== Bos taurus GNA11 (Guanine nucleotide-binding protein subunit alpha-11) ==

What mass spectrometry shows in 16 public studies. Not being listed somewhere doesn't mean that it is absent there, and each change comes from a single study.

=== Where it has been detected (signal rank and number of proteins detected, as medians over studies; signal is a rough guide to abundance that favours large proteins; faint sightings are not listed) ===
  milk somatic cells — no. 410 of 1500 (1 study)
  arcuate nucleus — no. 850 of 4300 (1 study)
  kidney — no. 1100 of 5200 (1 study)
  submandibular gland — no. 870 of 3100 (1 study)
  blastocyst — no. 1100 of 2300 (1 study)
  myoblasts — no. 1600 of 4800 (1 study)
  cumulus cells — no. 1100 of 2100 (1 study)
  anterior pituitary — no. 1600 of 3800 (1 study)
  rumen epithelium — no. 1600 of 3000 (1 study)
  MDBK cells (Bos taurus with Caprine alphaherpesvirus 1) — no. 1800 of 3100 (1 study)
  testis — no. 2100 of 4400 (1 study)
  MDBK cells — no. 1800 of 3100 (1 study)

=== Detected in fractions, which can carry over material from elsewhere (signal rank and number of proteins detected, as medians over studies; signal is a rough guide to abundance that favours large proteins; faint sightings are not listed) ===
  blood serum, filter-retained particles — no. 180 of 1100 (1 study)
  rod outer segments, membranes — no. 360 of 2900 (1 study)
  seminal plasma, extracellular vesicles — no. 380 of 1800 (1 study)
  uterine fluid, extracellular vesicles — no. 490 of 2100 (1 study)

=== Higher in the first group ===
  primary bovine myoblast lines derived from skeletal muscle and expanded in culture; conventional differentiation medium vs undifferentiated myoblasts in myoblast medium: 1.7-fold (n=2)

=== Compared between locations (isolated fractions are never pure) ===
  Bos taurus decellularized extracellular matrix; endometrium vs oviduct: 1.5-fold lower (n=10)